# Arabidopsis thaliana At1g65900/F12P19_7 (At1g65900) [Q94A98]

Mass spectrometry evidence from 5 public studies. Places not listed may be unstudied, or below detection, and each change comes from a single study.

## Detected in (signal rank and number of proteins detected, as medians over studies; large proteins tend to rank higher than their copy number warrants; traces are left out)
- whole plant [rank 4000 of 10000 (1 study)]
- seed [rank 3400 of 7800 (1 study)]
- seedling [rank 4400 of 6800 (1 study)]

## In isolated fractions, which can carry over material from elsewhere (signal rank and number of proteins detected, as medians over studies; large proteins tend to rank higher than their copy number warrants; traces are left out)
- rosette, apoplast [rank 230 of 780 (1 study)]
- seed, polysomes [rank 1200 of 5300 (1 study)]

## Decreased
- seeds of Arabidopsis thaliana accession Cvi-0 vs seeds of Arabidopsis thaliana accession Col-0 | Cvi-0 vs Col-0, imbibed seeds, monosomal fraction | 2x (n=3)
- seeds of Arabidopsis thaliana accession Cvi-0 vs seeds of Arabidopsis thaliana accession Col-0 | Cvi-0 vs Col-0, imbibed seeds, polysomal fraction | 1.9x (n=3)